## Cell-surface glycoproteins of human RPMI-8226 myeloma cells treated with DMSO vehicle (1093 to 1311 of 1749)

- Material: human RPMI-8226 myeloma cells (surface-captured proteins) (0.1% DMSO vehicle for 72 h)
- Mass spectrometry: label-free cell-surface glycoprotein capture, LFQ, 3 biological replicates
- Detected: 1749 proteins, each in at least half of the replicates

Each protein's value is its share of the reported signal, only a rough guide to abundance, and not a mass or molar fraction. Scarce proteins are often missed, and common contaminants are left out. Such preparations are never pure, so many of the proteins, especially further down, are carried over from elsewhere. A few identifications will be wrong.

- Large neutral amino acids transporter small subunit 3 (SLC43A1)  76 ppm
- Dynactin subunit 1 (DCTN1)  76 ppm
- Septin-9 (SEPTIN9)  76 ppm
- DnaJ homolog subfamily C member 3 (DNAJC3)  76 ppm
- Transport and Golgi organization protein 1 homolog (MIA3)  76 ppm
- Transmembrane protein 33 (TMEM33)  75 ppm
- GPI-anchor transamidase (PIGK)  75 ppm
- B-cell receptor-associated protein 31 (BCAP31)  75 ppm
- RNA-binding protein 4 (RBM4/RBM4B)  75 ppm
- Zinc finger CCCH domain-containing protein 4 (ZC3H4)  75 ppm
- Endophilin-B2 (SH3GLB2)  75 ppm
- Serine/Arginine-related protein 53 (RSRC1)  75 ppm
- Prostaglandin E synthase 3 (PTGES3)  75 ppm
- AT-rich interactive domain-containing protein 1A (ARID1A)  75 ppm
- Inosine-5'-monophosphate dehydrogenase 1 (IMPDH1)  74 ppm
- Transcription elongation regulator 1 (TCERG1)  74 ppm
- DNA-directed RNA polymerase, mitochondrial (POLRMT)  74 ppm
- 17S U2 SnRNP complex component HTATSF1 (HTATSF1)  74 ppm
- E3 ubiquitin-protein ligase RBBP6 (RBBP6)  74 ppm
- Pre-B-cell leukemia transcription factor-interacting protein 1 (PBXIP1)  74 ppm
- Nuclear pore complex protein Nup214 (NUP214)  74 ppm
- Cullin-1 (CUL1)  74 ppm
- NADH dehydrogenase [ubiquinone] 1 beta subcomplex subunit 10 (NDUFB10)  74 ppm
- Ceramide synthase 2 (CERS2)  73 ppm
- Electron transfer flavoprotein subunit alpha, mitochondrial (ETFA)  73 ppm
- eIF5-mimic protein 1 (BZW2)  72 ppm
- Constitutive coactivator of PPAR-gamma-like protein 1 (FAM120A)  72 ppm
- Small nuclear ribonucleoprotein F (SNRPF)  72 ppm
- Alkyldihydroxyacetonephosphate synthase, peroxisomal (AGPS)  72 ppm
- Protein polybromo-1 (PBRM1)  72 ppm
- Cysteine desulfurase (NFS1)  72 ppm
- Pre-mRNA-splicing factor 38A (PRPF38A)  71 ppm
- Eukaryotic peptide chain release factor subunit 1 (ETF1)  71 ppm
- Transmembrane protein 237 (TMEM237)  71 ppm, detected in 2 of 3
- Fatty acid CoA ligase Acsl3 (ACSL3)  71 ppm
- Threonine--tRNA ligase 1, cytoplasmic (TARS1)  70 ppm
- Multiple myeloma tumor-associated protein 2 (MMTAG2)  70 ppm
- Histone deacetylase 1 (HDAC1)  70 ppm
- Probable ATP-dependent RNA helicase DDX41 (DDX41)  70 ppm
- Tyrosine-protein kinase CSK (CSK)  70 ppm
- Protein disulfide-isomerase A5 (PDIA5)  70 ppm
- Replication factor C subunit 3 (RFC3)  70 ppm
- ATP-dependent RNA helicase DHX30 (DHX30)  70 ppm
- GPI-anchor transamidase component PIGS (PIGS)  70 ppm
- Probable ATP-dependent RNA helicase DDX28 (DDX28)  68 ppm
- Thioredoxin-related transmembrane protein 1 (TMX1)  68 ppm
- Ras-related protein Rab-9A (RAB9A)  68 ppm, detected in 2 of 3
- Serine-protein kinase ATM (ATM)  68 ppm, detected in 2 of 3
- Cell division cycle and apoptosis regulator protein 1 (CCAR1)  68 ppm
- NF-kappa-B-activating protein (NKAP)  68 ppm
- Large ribosomal subunit protein bL27m (MRPL27)  68 ppm
- Engulfment and cell motility protein 1 (ELMO1)  68 ppm
- Far upstream element-binding protein 1 (FUBP1)  68 ppm
- Major prion protein (PRNP)  68 ppm
- H/ACA ribonucleoprotein complex subunit 2 (NHP2)  67 ppm, detected in 2 of 3
- Mannosyl-oligosaccharide 1,2-alpha-mannosidase IA (MAN1A1)  67 ppm, detected in 2 of 3
- WD repeat-containing protein 43 (WDR43)  67 ppm
- Protein disulfide-isomerase TMX3 (TMX3)  67 ppm
- Guanine nucleotide-binding protein G(I)/G(S)/G(O) subunit gamma-5 (GNG5)  67 ppm
- RNA cytosine C(5)-methyltransferase NSUN2 (NSUN2)  66 ppm
- Succinate--CoA ligase [GDP-forming] subunit beta, mitochondrial (SUCLG2)  66 ppm
- Polymerase delta-interacting protein 2 (POLDIP2)  66 ppm
- Cytokine receptor common subunit gamma (IL2RG)  66 ppm
- Protein NDRG1 (NDRG1)  66 ppm, detected in 2 of 3
- Growth factor receptor-bound protein 2 (GRB2)  66 ppm
- 26S proteasome non-ATPase regulatory subunit 10 (PSMD10)  66 ppm
- ATP-dependent RNA helicase DDX19A (DDX19A/DDX19B)  66 ppm
- FAST kinase domain-containing protein 4 (TBRG4)  66 ppm, detected in 2 of 3
- Beta-hexosaminidase subunit alpha (HEXA)  66 ppm
- Calcineurin B homologous protein 3 (TESC)  65 ppm
- Eukaryotic translation initiation factor 3 subunit M (EIF3M)  65 ppm, detected in 2 of 3
- Complement component 1 Q subcomponent-binding protein, mitochondrial (C1QBP)  65 ppm, detected in 2 of 3
- SRSF protein kinase 1 (SRPK1)  65 ppm
- Ephrin-B1 (EFNB1)  65 ppm, detected in 2 of 3
- Torsin-1A (TOR1A)  65 ppm
- Protein odr-4 homolog (ODR4)  65 ppm
- Phospholipase A-2-activating protein (PLAA)  65 ppm
- Putative lipid scramblase CLPTM1 (CLPTM1)  64 ppm
- Acidic leucine-rich nuclear phosphoprotein 32 family member A (ANP32A)  64 ppm
- Cytoplasmic dynein 1 light intermediate chain 1 (DYNC1LI1)  64 ppm
- Transformer-2 protein homolog beta (TRA2B)  64 ppm
- Tensin-3 (TNS3)  64 ppm
- ADP-dependent glucokinase (ADPGK)  64 ppm
- Replication factor C subunit 4 (RFC4)  63 ppm
- Large ribosomal subunit protein bL19m (MRPL19)  63 ppm
- Carnitine O-palmitoyltransferase 2, mitochondrial (CPT2)  63 ppm
- Eukaryotic translation initiation factor 2 subunit 2 (EIF2S2)  63 ppm
- Mitochondrial thiamine pyrophosphate carrier (SLC25A19)  63 ppm
- Hsp90 co-chaperone Cdc37 (CDC37)  62 ppm
- Anoctamin-6 (ANO6)  62 ppm, detected in 2 of 3
- Condensin complex subunit 2 (NCAPH)  62 ppm
- Endoplasmic reticulum membrane adapter protein XK (XK)  62 ppm, detected in 2 of 3
- Endothelin-converting enzyme 1 (ECE1)  62 ppm
- Protein transport protein Sec23B (SEC23B)  62 ppm
- Oxysterol-binding protein-related protein 8 (OSBPL8)  62 ppm
- Ubiquitin carboxyl-terminal hydrolase 5 (USP5)  62 ppm, detected in 2 of 3
- CAAX prenyl protease 1 homolog (ZMPSTE24)  62 ppm
- Large ribosomal subunit protein mL38 (MRPL38)  62 ppm, detected in 2 of 3
- Sulfide:quinone oxidoreductase, mitochondrial (SQOR)  61 ppm, detected in 2 of 3
- Cyclin-dependent kinase 5 (CDK5)  61 ppm
- WD repeat-containing protein 36 (WDR36)  61 ppm
- DNA dC->dU-editing enzyme APOBEC-3B (APOBEC3B/APOBEC3A)  61 ppm
- Mineralization regulator ANKH (ANKH)  61 ppm
- Splicing factor 45 (RBM17)  60 ppm
- Kunitz-type protease inhibitor 1 (SPINT1)  60 ppm
- Rab3 GTPase-activating protein catalytic subunit (RAB3GAP1)  60 ppm
- AH receptor-interacting protein (AIP)  60 ppm
- V-type proton ATPase catalytic subunit A (ATP6V1A)  60 ppm, detected in 2 of 3
- Myotrophin (MTPN)  60 ppm
- Mitochondrial chaperone BCS1 (BCS1L)  59 ppm
- SWI/SNF-related matrix-associated actin-dependent regulator of chromatin subfamily E member 1 (SMARCE1)  59 ppm
- Enoyl-CoA delta isomerase 1, mitochondrial (ECI1)  59 ppm
- Raftlin (RFTN1)  59 ppm, detected in 2 of 3
- SLIT-ROBO Rho GTPase-activating protein 2 (SRGAP2)  59 ppm
- Annexin A7 (ANXA7)  59 ppm
- Protein unc-45 homolog A (UNC45A)  59 ppm
- AP-1 complex subunit gamma-1 (AP1G1)  59 ppm
- Serine/arginine-rich splicing factor 1 (SRSF1)  59 ppm
- E3 ubiquitin-protein ligase ARIH1 (ARIH1)  59 ppm
- Leucine-rich repeat-containing protein 47 (LRRC47)  58 ppm, detected in 2 of 3
- CD59 glycoprotein (CD59)  58 ppm
- U4/U6 small nuclear ribonucleoprotein Prp4 (PRPF4)  58 ppm
- Chromobox protein homolog 5 (CBX5)  58 ppm
- Transcription factor A, mitochondrial (TFAM)  58 ppm
- Ribosomal protein eL42-like (RPL36AL)  58 ppm
- von Willebrand factor A domain-containing protein 8 (VWA8)  58 ppm
- Epoxide hydrolase 1 (EPHX1)  58 ppm
- Sodium/potassium-transporting ATPase subunit alpha-3 (ATP1A3)  57 ppm
- Polyribonucleotide nucleotidyltransferase 1, mitochondrial (PNPT1)  57 ppm
- Calcium release-activated calcium channel protein 1 (ORAI1)  57 ppm
- Elongation factor Ts, mitochondrial (TSFM)  57 ppm
- Putative protein FAM10A4 (ST13P4/ST13/ST13P5)  57 ppm, detected in 2 of 3
- Large ribosomal subunit protein mL39 (MRPL39)  57 ppm
- Deoxyuridine 5'-triphosphate nucleotidohydrolase, mitochondrial (DUT)  57 ppm
- Cytochrome b-c1 complex subunit Rieske, mitochondrial (UQCRFS1/UQCRFS1P1)  57 ppm
- Superkiller complex protein 3 (SKIC3)  56 ppm
- Proteasome subunit alpha type-1 (PSMA1)  56 ppm, detected in 2 of 3
- Serine/threonine-protein phosphatase 6 catalytic subunit (PPP6C)  56 ppm, detected in 2 of 3
- Antigen peptide transporter 1 (TAP1)  55 ppm
- Hydroxysteroid dehydrogenase-like protein 2 (HSDL2)  55 ppm
- Large ribosomal subunit protein uL16m (MRPL16)  55 ppm
- Splicing factor 3A subunit 2 (SF3A2)  55 ppm
- Lamin-B2 (LMNB2)  55 ppm
- E3 ubiquitin-protein ligase ZNF598 (ZNF598)  55 ppm
- ATP-dependent 6-phosphofructokinase, platelet type (PFKP)  55 ppm
- ATP-dependent RNA helicase DDX54 (DDX54)  55 ppm
- Peroxisomal acyl-coenzyme A oxidase 1 (ACOX1)  55 ppm, detected in 2 of 3
- DNA ligase 3 (LIG3)  55 ppm
- Large ribosomal subunit protein mL62 (MRPL58)  55 ppm, detected in 2 of 3
- Inositol 1,4,5-trisphosphate-gated calcium channel ITPR3 (ITPR3)  54 ppm
- Sister chromatid cohesion protein PDS5 homolog A (PDS5A)  54 ppm
- EH domain-binding protein 1-like protein 1 (EHBP1L1)  54 ppm
- NADH dehydrogenase [ubiquinone] 1 beta subcomplex subunit 9 (NDUFB9)  54 ppm, detected in 2 of 3
- Mitochondrial proton/calcium exchanger protein (LETM1)  54 ppm
- Hypoxanthine-guanine phosphoribosyltransferase (HPRT1)  54 ppm, detected in 2 of 3
- Cancer-related nucleoside-triphosphatase (NTPCR)  54 ppm
- Kinesin-like protein KIF2C (KIF2C)  53 ppm
- Coxsackievirus and adenovirus receptor (CXADR)  53 ppm, detected in 2 of 3
- Glutathione S-transferase kappa 1 (GSTK1)  53 ppm, detected in 2 of 3
- Small ribosomal subunit protein mS40 (MRPS18B)  53 ppm
- Vacuolar protein sorting-associated protein 4A (VPS4A)  52 ppm, detected in 2 of 3
- Cystathionine beta-synthase (CBS)  52 ppm
- Inhibitor of nuclear factor kappa-B kinase-interacting protein (IKBIP)  52 ppm
- Synaptogyrin-2 (SYNGR2)  52 ppm
- Threonine synthase-like 1 (THNSL1)  52 ppm
- Equilibrative nucleoside transporter 2 (SLC29A2)  52 ppm
- Thymidine kinase, cytosolic (TK1)  52 ppm
- Nucleolar complex protein 2 homolog (NOC2L)  52 ppm
- Dolichyl pyrophosphate Man9GlcNAc2 alpha-1,3-glucosyltransferase (ALG6)  52 ppm
- ER degradation-enhancing alpha-mannosidase-like protein 3 (EDEM3)  51 ppm, detected in 2 of 3
- Nucleoplasmin-3 (NPM3)  51 ppm, detected in 2 of 3
- Small ribosomal subunit protein mS27 (MRPS27)  51 ppm
- Bifunctional methylenetetrahydrofolate dehydrogenase/cyclohydrolase, mitochondrial (MTHFD2)  51 ppm, detected in 2 of 3
- NADH dehydrogenase [ubiquinone] flavoprotein 1, mitochondrial (NDUFV1)  51 ppm
- Inorganic pyrophosphatase 2, mitochondrial (PPA2)  51 ppm, detected in 2 of 3
- Paired amphipathic helix protein Sin3a (SIN3A)  51 ppm, detected in 2 of 3
- Amyloid-beta precursor protein (APP)  51 ppm
- Heme oxygenase 2 (HMOX2)  50 ppm
- Eukaryotic translation initiation factor 3 subunit F (EIF3F)  50 ppm, detected in 2 of 3
- RNA-binding protein FUS (FUS)  50 ppm, detected in 2 of 3
- NEDD8-conjugating enzyme Ubc12 (UBE2M)  50 ppm
- Cohesin subunit SA-2 (STAG2)  50 ppm
- THO complex subunit 5 (THOC5)  50 ppm
- Beta-1,4-galactosyltransferase 3 (B4GALT3)  50 ppm, detected in 2 of 3
- Protein transport protein Sec61 subunit beta (SEC61B)  50 ppm
- 60S ribosomal export protein NMD3 (NMD3)  49 ppm, detected in 2 of 3
- Eukaryotic translation initiation factor 5 (EIF5)  49 ppm, detected in 2 of 3
- Ras-related C3 botulinum toxin substrate 1 (RAC1)  49 ppm, detected in 2 of 3
- Succinate--CoA ligase [ADP/GDP-forming] subunit alpha, mitochondrial (SUCLG1)  49 ppm
- THO complex subunit 6 (THOC6)  49 ppm
- Endoplasmic reticulum lectin 1 (ERLEC1)  49 ppm
- Transducin beta-like protein 3 (TBL3)  48 ppm
- Kinesin-1 heavy chain (KIF5B)  48 ppm
- Signal recognition particle 14 kDa protein (SRP14)  48 ppm
- Regulator of chromosome condensation (RCC1)  48 ppm, detected in 2 of 3
- COP9 signalosome complex subunit 4 (COPS4)  48 ppm, detected in 2 of 3
- Protein PRRC2C (PRRC2C)  48 ppm
- AP-1 complex subunit mu-1 (AP1M1)  48 ppm
- Protein phosphatase 1G (PPM1G)  48 ppm
- Protein SGT1 homolog (SUGT1)  48 ppm
- Syntaxin-binding protein 3 (STXBP3)  48 ppm
- HLA class II histocompatibility antigen, DQ alpha 1 chain (HLA-DQA1)  47 ppm
- Casein kinase II subunit beta (CSNK2B)  47 ppm
- E3 ubiquitin-protein ligase RNF149 (RNF149)  47 ppm, detected in 2 of 3
- Sideroflexin-3 (SFXN3)  47 ppm
- Mannosyl-oligosaccharide 1,2-alpha-mannosidase IB (MAN1A2)  47 ppm
- Pre-mRNA-splicing factor ATP-dependent RNA helicase DHX16 (DHX16)  47 ppm
- AP-1 complex subunit beta-1 (AP1B1)  47 ppm
- CDGSH iron-sulfur domain-containing protein 1 (CISD1)  47 ppm, detected in 2 of 3
- Bromodomain-containing protein 7 (BRD7)  47 ppm, detected in 2 of 3
- Sodium/hydrogen exchanger 9 (SLC9A9)  47 ppm, detected in 2 of 3
- Aldo-keto reductase family 1 member A1 (AKR1A1)  46 ppm
- Small COPII coat GTPase SAR1B (SAR1B)  46 ppm, detected in 2 of 3
- 26S proteasome non-ATPase regulatory subunit 12 (PSMD12)  46 ppm, detected in 2 of 3
- Membrane-associated progesterone receptor component 1 (PGRMC1)  46 ppm
- Ribonuclease P protein subunit p30 (RPP30)  46 ppm, detected in 2 of 3
- Oxysterol-binding protein 1 (OSBP)  46 ppm
- Golgi resident protein GCP60 (ACBD3)  46 ppm
- Fanconi anemia group I protein (FANCI)  45 ppm